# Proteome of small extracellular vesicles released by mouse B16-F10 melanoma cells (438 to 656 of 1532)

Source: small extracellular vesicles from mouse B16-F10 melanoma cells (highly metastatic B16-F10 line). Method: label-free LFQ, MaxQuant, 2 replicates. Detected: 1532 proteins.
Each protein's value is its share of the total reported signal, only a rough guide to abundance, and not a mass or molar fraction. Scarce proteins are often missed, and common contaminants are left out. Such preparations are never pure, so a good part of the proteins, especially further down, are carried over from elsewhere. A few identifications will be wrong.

ATP-dependent RNA helicase DDX3X (Ddx3x): 0.025%, usual location: cell membrane and nucleus; Integrin beta-3 (Itgb3): 0.024%, usual location: cell membrane and cell projection; Heat shock 70 kDa protein 4 (Hspa4): 0.024%, usual location: cytoplasm; ATP-citrate synthase (Acly): 0.024%, usual location: cytoplasm and cytosol; N-acetylated-alpha-linked acidic dipeptidase 2 (Naalad2): 0.024%, usual location: cell membrane; Collagen alpha-3(VI) chain (Col6a3): 0.024%; Semaphorin-4D (Sema4d): 0.024%, usual location: cell membrane; Cytoplasmic aconitate hydratase (Aco1): 0.024%, usual location: cytoplasm and cytosol; Glycosylated lysosomal membrane protein (Glmp): 0.024%, usual location: lysosome; Semaphorin-4C (Sema4c): 0.024%, usual location: postsynaptic density membrane and cytoplasmic vesicle; Leucyl-cystinyl aminopeptidase (Lnpep): 0.023%, usual location: cell membrane and endomembrane system; Titin (Ttn): 0.023%, usual location: cytoplasm and nucleus; Large ribosomal subunit protein eL21 (Rpl21): 0.023%, usual location: cytoplasm and cytosol.
Large ribosomal subunit protein uL18 (Rpl5): 0.023%, usual location: cytoplasm and nucleus; EH domain-containing protein 3 (Ehd3): 0.023%, usual location: recycling endosome membrane and cell membrane; RELT-like protein 1 (Rell1): 0.023%, usual location: cell membrane; Rho-related GTP-binding protein RhoD (Rhod): 0.023%, usual location: cell membrane and early endosome; Arrestin domain-containing protein 3 (Arrdc3): 0.023%, usual location: cytoplasm and cell membrane; Small ribosomal subunit protein uS15 (Rps13): 0.023%, usual location: cytoplasm and nucleus; Small ribosomal subunit protein eS7 (Rps7): 0.023%, usual location: cytoplasm and cytoskeleton; Small ribosomal subunit protein eS25 (Rps25): 0.023%, usual location: cytoplasm; Dynein light chain 1, cytoplasmic (Dynll1/Dynll2): 0.023%, usual location: cytoplasm and cytoskeleton; Transmembrane protein 87A (Tmem87a): 0.022%, usual location: cell membrane and Golgi; Argininosuccinate synthase (Ass1): 0.022%, usual location: cytoplasm and cytosol; Trans-Golgi network integral membrane protein 1 (Tgoln1/Tgoln2): 0.022%, usual location: cell membrane and Golgi; EMILIN-1 (Emilin1): 0.022%, usual location: secreted and extracellular space.
Large ribosomal subunit protein uL13 (Rpl13a): 0.022%, usual location: cytoplasm; Anthrax toxin receptor 2 (Antxr2): 0.022%, usual location: membrane; Anthrax toxin receptor 1 (Antxr1): 0.022%, usual location: cell membrane and cell projection; Solute carrier family 2, facilitated glucose transporter member 5 (Slc2a5): 0.022%, usual location: apical cell membrane and cell membrane; Fatty acid-binding protein 5 (Fabp5): 0.022%, usual location: cytoplasm and nucleus; Syntaxin-4 (Stx4): 0.022%, usual location: cell membrane and cell projection; SH3 and PX domain-containing protein 2B (Sh3pxd2b): 0.022%, usual location: cytoplasm and cell projection; EH domain-containing protein 4 (Ehd4): 0.022%, usual location: early endosome membrane and recycling endosome membrane; WD repeat and FYVE domain-containing protein 1 (Wdfy1): 0.021%, usual location: early endosome; Nuclear receptor coactivator 4 (Ncoa4): 0.021%, usual location: cytoplasmic vesicle and autophagosome; Actin-related protein 3 (Actr3): 0.021%, usual location: cytoplasm and cytoskeleton; Low-density lipoprotein receptor-related protein 12 (Lrp12): 0.021%, usual location: membrane and coated pit; Syntaxin-6 (Stx6): 0.021%, usual location: Golgi and recycling endosome membrane.
Thioredoxin (Txn): 0.021%, usual location: nucleus and cytoplasm; Solute carrier family 12 member 2 (Slc12a2): 0.021%, usual location: basolateral cell membrane; Ferritin heavy chain (Fth1): 0.021%, usual location: cytoplasm and cytoplasmic vesicle; Phospholipid scramblase 3 (Plscr3): 0.02%, usual location: mitochondrion and nucleus; Stress-induced-phosphoprotein 1 (Stip1): 0.02%, usual location: cytoplasm and nucleus; Junctional adhesion molecule C (Jam3): 0.02%, usual location: cell membrane and cell junction; Small ribosomal subunit protein uS19 (Rps15): 0.02%, usual location: cytoplasm; Rho GDP-dissociation inhibitor 2 (Arhgdib): 0.02%, usual location: cytoplasm and cytosol; Cytochrome b-c1 complex subunit 2, mitochondrial (Uqcrc2): 0.02%, usual location: mitochondrion; Adhesion G protein-coupled receptor E5 (Adgre5): 0.02%, usual location: cell membrane and secreted; Nucleosome assembly protein 1-like 1 (Nap1l1): 0.02%, usual location: nucleus and cytoplasm; Lysosome membrane protein 2 (Scarb2): 0.02%, usual location: lysosome; Macrophage migration inhibitory factor (Mif): 0.02%, usual location: secreted and cytoplasm.
Cystine/glutamate transporter (Slc7a11): 0.02%, usual location: cell membrane and cell projection; Polyamine-transporting ATPase 13A3 (Atp13a3): 0.02%, usual location: recycling endosome membrane and early endosome membrane; Cell adhesion molecule 1 (Cadm1): 0.02%, usual location: cell membrane and synaptic cell membrane; Destrin (Dstn): 0.02%; F-actin-capping protein subunit alpha-1 (Capza1): 0.02%, usual location: cytoplasm and cytoskeleton; Sodium-dependent phosphate transporter 2 (Slc20a2): 0.02%, usual location: cell membrane and apical cell membrane; Synaptotagmin-11 (Syt11): 0.02%, usual location: cytoplasmic vesicle membrane and perikaryon; Syntaxin-8 (Stx8): 0.02%, usual location: membrane; T-complex protein 1 subunit eta (Cct7): 0.02%, usual location: cytoplasm; Dihydropyrimidinase-related protein 2 (Dpysl2): 0.02%, usual location: cytoplasm and cytosol; Glycogen phosphorylase, liver form (Pygl): 0.02%, usual location: cytoplasm and cytosol; Complement component receptor 1-like protein (Cr1l): 0.02%, usual location: membrane; Attractin (Atrn): 0.019%, usual location: cell membrane.
NADH-cytochrome b5 reductase 3 (Cyb5r3): 0.019%, usual location: endoplasmic reticulum and mitochondrion; Serine incorporator 3 (Serinc3): 0.019%, usual location: cell membrane and Golgi; TOM1-like protein 1 (Tom1l1): 0.019%, usual location: Golgi and endosome membrane; Vacuolar protein-sorting-associated protein 25 (Vps25): 0.019%, usual location: cytoplasm and endosome membrane; Eukaryotic translation initiation factor 5A-1 (Eif5a): 0.019%, usual location: cytoplasm and nucleus; Protein sprouty homolog 2 (Spry2): 0.019%, usual location: cytoplasm and cytoskeleton; Cordon-bleu protein-like 1 (Cobll1): 0.019%; V-type proton ATPase subunit E 1 (Atp6v1e1): 0.019%, usual location: apical cell membrane and cytoplasmic vesicle; Metal transporter CNNM4 (Cnnm4): 0.019%, usual location: cell membrane; Electroneutral sodium bicarbonate exchanger 1 (Slc4a8): 0.019%, usual location: cell membrane and apical cell membrane; Translationally-controlled tumor protein (Tpt1): 0.019%, usual location: cytoplasm; Transmembrane protein 181A (Tmem181a): 0.018%; Renin receptor (Atp6ap2): 0.018%, usual location: endoplasmic reticulum and lysosome.
P2X purinoceptor 4 (P2rx4): 0.018%, usual location: cell membrane and lysosome; Mucolipin-3 (Mcoln3): 0.018%, usual location: early endosome membrane and late endosome membrane; Aldo-keto reductase family 1 member A1 (Akr1a1): 0.018%, usual location: cytoplasm and cytosol; Small ribosomal subunit protein uS12 (Rps23): 0.018%, usual location: cytoplasm and cytosol; Barrier-to-autointegration factor (Banf1): 0.018%, usual location: nucleus and chromosome; Large ribosomal subunit protein uL15 (Rpl27a): 0.018%, usual location: cytoplasm; Ras-related protein Rab-22A (Rab22a): 0.018%, usual location: endosome membrane and cell membrane; Ras-related protein Rab-8A (Rab8a): 0.018%, usual location: cell membrane and Golgi; Protein disulfide-isomerase A4 (Pdia4): 0.018%, usual location: endoplasmic reticulum and melanosome; Large ribosomal subunit protein uL23 (Rpl23a): 0.018%, usual location: cytoplasm and nucleus; FERM, ARHGEF and pleckstrin domain-containing protein 1 (Farp1): 0.017%, usual location: cell membrane and synapse; Volume-regulated anion channel subunit LRRC8A (Lrrc8a): 0.017%, usual location: cell membrane and lysosome; Serine/threonine-protein phosphatase PP1-alpha catalytic subunit (Ppp1ca): 0.017%, usual location: cytoplasm and nucleus.
Cell cycle control protein 50A (Tmem30a): 0.017%, usual location: membrane and cell membrane; Septin-2 (Septin2): 0.017%, usual location: cytoplasm and cytoskeleton; Transmembrane protein 51 (Tmem51): 0.017%, usual location: membrane; Phosphatidylethanolamine-binding protein 1 (Pebp1): 0.017%, usual location: cytoplasm; Transmembrane emp24 domain-containing protein 10 (Tmed10): 0.017%, usual location: endoplasmic reticulum and Golgi; Ras-related protein Rap-2c (Rap2c): 0.017%, usual location: cytoplasm and recycling endosome membrane; Small ribosomal subunit protein eS17 (Rps17): 0.017%, usual location: cytoplasm and nucleus; Tropomyosin alpha-3 chain (Tpm3): 0.017%, usual location: cytoplasm and cytoskeleton; Signal transducing adapter molecule 2 (Stam2): 0.017%, usual location: cytoplasm and early endosome membrane; Solute carrier family 12 member 4 (Slc12a4): 0.017%, usual location: cell membrane; Small ribosomal subunit protein eS24 (Rps24): 0.017%, usual location: cytoplasm and nucleus; E3 ubiquitin-protein ligase MARCHF7 (Marchf7): 0.017%, usual location: cytoplasm; Chloride intracellular channel protein 1 (Clic1): 0.017%, usual location: nucleus and cytoplasm.
Non-selective voltage-gated ion channel VDAC2 (Vdac2): 0.016%, usual location: mitochondrion and membrane; Epoxide hydrolase 1 (Ephx1): 0.016%, usual location: microsome membrane and endoplasmic reticulum; Arrestin domain-containing protein 1 (Arrdc1): 0.016%, usual location: cell membrane; Creatine kinase B-type (Ckb): 0.016%, usual location: cytoplasm and cytosol; Large ribosomal subunit protein eL20 (Rpl18a): 0.016%, usual location: cytoplasm; Neuronal cell adhesion molecule (Nrcam): 0.016%, usual location: cell membrane and cell projection; Ragulator complex protein LAMTOR1 (Lamtor1): 0.016%, usual location: lysosome and late endosome membrane; Charged multivesicular body protein 1a (Chmp1a): 0.016%, usual location: cytoplasm and endosome membrane; Large ribosomal subunit protein eL29 (Rpl29): 0.016%, usual location: cytoplasm; 26S proteasome regulatory subunit 8 (Psmc5): 0.016%, usual location: cytoplasm and nucleus; Hepatocyte growth factor-regulated tyrosine kinase substrate (Hgs): 0.016%, usual location: cytoplasm and early endosome membrane; Tyrosine-protein kinase Yes (Yes1): 0.016%, usual location: cell membrane and cytoplasm; Misshapen-like kinase 1 (Mink1): 0.016%, usual location: cytoplasm and postsynaptic density.
Tyrosine-protein kinase receptor TYRO3 (Tyro3): 0.016%, usual location: cell membrane; Retinoid-inducible serine carboxypeptidase (Scpep1): 0.016%, usual location: secreted; Poliovirus receptor (Pvr): 0.015%; 26S proteasome regulatory subunit 10B (Psmc6): 0.015%, usual location: cytoplasm and nucleus; Phospholipid-transporting ATPase ABCA3 (Abca3): 0.015%, usual location: endosome and multivesicular body membrane; Vesicle-associated membrane protein 4 (Vamp4): 0.015%, usual location: Golgi; Staphylococcal nuclease domain-containing protein 1 (Snd1): 0.015%, usual location: cytoplasm and nucleus; Phospholipid scramblase 1 (Plscr1): 0.015%, usual location: cell membrane and nucleus; Low-density lipoprotein receptor-related protein 6 (Lrp6): 0.015%, usual location: cell membrane and endoplasmic reticulum; Cytoplasmic FMR1-interacting protein 1 (Cyfip1): 0.015%, usual location: cytoplasm and perinuclear region; 26S proteasome non-ATPase regulatory subunit 2 (Psmd2): 0.015%; Succinyl-CoA:3-ketoacid coenzyme A transferase 1, mitochondrial (Oxct1): 0.015%, usual location: mitochondrion; SPARC (Sparc): 0.015%, usual location: secreted and extracellular space.
Heat shock 70 kDa protein 13 (Hspa13): 0.015%, usual location: microsome and endoplasmic reticulum; Ras-related protein Rap-2a (Rap2a): 0.015%, usual location: midbody and cell projection; Ubiquitin-conjugating enzyme E2 N (Ube2n): 0.015%, usual location: nucleus and cytoplasm; Peroxiredoxin-6 (Prdx6): 0.015%, usual location: cytoplasm and lysosome; Low-density lipoprotein receptor-related protein 10 (Lrp10): 0.015%, usual location: membrane and coated pit; Actin-related protein 2/3 complex subunit 2 (Arpc2): 0.015%, usual location: cytoplasm and cytoskeleton; Aldo-keto reductase family 1 member B1 (Akr1b1): 0.015%, usual location: cytoplasm; Small ribosomal subunit protein uS11 (Rps14): 0.015%, usual location: cytoplasm and nucleus; T-cell immunomodulatory protein (Itfg1): 0.015%, usual location: secreted and membrane; Serine/threonine-protein kinase TAO1 (Taok1): 0.015%, usual location: cytoplasm; Bone morphogenetic protein receptor type-1A (Bmpr1a): 0.015%, usual location: cell membrane and cell surface; Ras-related protein Rab-34 (Rab34): 0.014%, usual location: cytoplasm and Golgi; Collagen alpha-2(VI) chain (Col6a2): 0.014%, usual location: secreted and extracellular space.
Zinc transporter ZIP1 (Slc39a1): 0.014%, usual location: cell membrane and endoplasmic reticulum; Rho-related GTP-binding protein RhoJ (Rhoj): 0.014%, usual location: cell membrane; Zinc finger CCCH-type antiviral protein 1 (Zc3hav1): 0.014%, usual location: cytoplasm and nucleus; Receptor-type tyrosine-protein phosphatase delta (Ptprd): 0.014%, usual location: membrane; STAM-binding protein (Stambp): 0.014%, usual location: nucleus and membrane; AP-2 complex subunit beta (Ap2b1): 0.014%, usual location: cell membrane and membrane; Glutathione hydrolase 1 proenzyme (Ggt1): 0.014%, usual location: cell membrane; Ras-related protein R-Ras2 (Rras2): 0.014%, usual location: cell membrane and Golgi; Erbin (Erbin): 0.014%, usual location: cell junction and hemidesmosome; Monocarboxylate transporter 4 (Slc16a3): 0.014%, usual location: cell membrane and basolateral cell membrane; F-actin-capping protein subunit beta (Capzb): 0.014%, usual location: cytoplasm and cytoskeleton; Carboxypeptidase D (Cpd): 0.014%, usual location: cell membrane; Melanoregulin (Mreg): 0.014%, usual location: apical cell membrane and melanosome membrane.
Laminin subunit gamma-1 (Lamc1): 0.014%, usual location: secreted and extracellular space; Tumor necrosis factor receptor superfamily member 10B (Tnfrsf10b): 0.014%, usual location: membrane; Calcium-transporting ATPase type 2C member 1 (Atp2c1): 0.014%, usual location: Golgi; Cysteine-rich and transmembrane domain-containing protein 1 (Cystm1): 0.014%, usual location: membrane; Septin-9 (Septin9): 0.014%, usual location: cytoplasm and cytoskeleton; Integrin alpha-IIb (Itga2b): 0.014%, usual location: membrane; 26S proteasome regulatory subunit 6A (Psmc3): 0.014%, usual location: cytoplasm and nucleus; Septin-7 (Septin7): 0.014%, usual location: cytoplasm and chromosome; 26S proteasome regulatory subunit 6B (Psmc4): 0.014%, usual location: cytoplasm and nucleus; E3 ubiquitin-protein ligase MIB1 (Mib1): 0.014%, usual location: cytoplasm and cytoskeleton; Metal transporter CNNM3 (Cnnm3): 0.014%, usual location: cell membrane; Phosphoserine aminotransferase (Psat1): 0.014%; Ubiquitin-conjugating enzyme E2 L3 (Ube2l3): 0.014%, usual location: nucleus and cytoplasm.
Spartin (Spart): 0.013%, usual location: cytoplasm and midbody; Interferon alpha/beta receptor 1 (Ifnar1): 0.013%, usual location: cell membrane and late endosome; G-protein coupled receptor 143 (Gpr143): 0.013%, usual location: melanosome membrane and lysosome; F-actin-capping protein subunit alpha-2 (Capza2): 0.013%; Equilibrative nucleoside transporter 1 (Slc29a1): 0.013%, usual location: basolateral cell membrane and apical cell membrane; Beta-hexosaminidase subunit alpha (Hexa): 0.013%, usual location: lysosome; ATP-binding cassette sub-family C member 5 (Abcc5): 0.013%, usual location: basolateral cell membrane and Golgi; ATP-binding cassette sub-family C member 4 (Abcc4): 0.013%, usual location: basolateral cell membrane and apical cell membrane; Uncharacterized protein C1orf198 homolog (Q8C3W1): 0.013%, usual location: cytoplasm; Heterogeneous nuclear ribonucleoprotein K (Hnrnpk): 0.013%, usual location: cytoplasm and nucleus; Calcium and integrin-binding protein 1 (Cib1): 0.013%, usual location: membrane and cell membrane; Cathepsin B (Ctsb): 0.013%, usual location: lysosome and melanosome; Cell adhesion molecule 4 (Cadm4): 0.013%, usual location: membrane.
Prohibitin-2 (Phb2): 0.013%, usual location: mitochondrion and cytoplasm; L-lactate dehydrogenase B chain (Ldhb): 0.013%, usual location: cytoplasm and mitochondrion; UTP--glucose-1-phosphate uridylyltransferase (Ugp2): 0.013%, usual location: cytoplasm; Tetraspanin-3 (Tspan3): 0.013%, usual location: membrane; cAMP-dependent protein kinase type I-alpha regulatory subunit (Prkar1a): 0.013%, usual location: cell membrane; Glucose-6-phosphate isomerase (Gpi): 0.013%, usual location: cytoplasm and secreted; Small ribosomal subunit protein uS17 (Rps11): 0.013%, usual location: cytoplasm and nucleus; MIT domain-containing protein 1 (Mitd1): 0.013%, usual location: late endosome membrane and midbody; Protein lin-7 homolog C (Lin7c): 0.013%, usual location: cell membrane and basolateral cell membrane; Cytochrome b5 type B (Cyb5b): 0.013%, usual location: mitochondrion; Bifunctional glutamate/proline--tRNA ligase (Eprs1): 0.013%, usual location: cytoplasm and cytosol; Solute carrier family 2, facilitated glucose transporter member 3 (Slc2a3): 0.013%, usual location: cell membrane and perikaryon; Ras-related protein Rab-21 (Rab21): 0.013%, usual location: endoplasmic reticulum and Golgi.
Unconventional myosin-Ib (Myo1b): 0.013%; Serine hydroxymethyltransferase, mitochondrial (Shmt2): 0.013%, usual location: mitochondrion and cytoplasm; Vacuolar protein-sorting-associated protein 36 (Vps36): 0.013%, usual location: cytoplasm and endosome; Cytochrome b5 (Cyb5a): 0.013%, usual location: endoplasmic reticulum and microsome membrane; Prohibitin 1 (Phb1): 0.013%, usual location: mitochondrion and nucleus; Anoctamin-6 (Ano6): 0.013%, usual location: cell membrane; Proton-coupled zinc antiporter SLC30A1 (Slc30a1): 0.013%, usual location: cell membrane and basolateral cell membrane; Activin receptor type-1-like (Acvrl1): 0.012%, usual location: cell membrane; Coiled-coil and C2 domain-containing protein 1B (Cc2d1b): 0.012%, usual location: nucleus; 6-phosphogluconate dehydrogenase, decarboxylating (Pgd): 0.012%, usual location: cytoplasm; WW domain binding protein 1-like (Wbp1l): 0.012%, usual location: membrane; Ubiquitin-conjugating enzyme E2 variant 3 (Uevld): 0.012%; Galectin-3 (Lgals3): 0.012%, usual location: cytoplasm and nucleus.
Nucleobindin-1 (Nucb1): 0.012%, usual location: Golgi and cytoplasm; Galactokinase (Galk1): 0.012%; Peptidyl-prolyl cis-trans isomerase FKBP4 (Fkbp4): 0.012%, usual location: cytoplasm and cytosol; ATP-dependent translocase ABCB1 (Abcb1b/Abcb1a): 0.012%, usual location: cell membrane and apical cell membrane; Hypoxia up-regulated protein 1 (Hyou1): 0.012%, usual location: endoplasmic reticulum; Vang-like protein 1 (Vangl1): 0.012%, usual location: cell membrane; V-type proton ATPase 116 kDa subunit a 2 (Atp6v0a2): 0.012%, usual location: cell membrane and endosome membrane; Probable phospholipid-transporting ATPase IIA (Atp9a): 0.012%, usual location: early endosome membrane and recycling endosome membrane; Nectin-2 (Nectin2): 0.012%, usual location: cell membrane; Adenylyl cyclase-associated protein 1 (Cap1): 0.012%, usual location: cell membrane; V-type proton ATPase 16 kDa proteolipid subunit c (Atp6v0c): 0.012%, usual location: cytoplasmic vesicle and clathrin-coated vesicle membrane.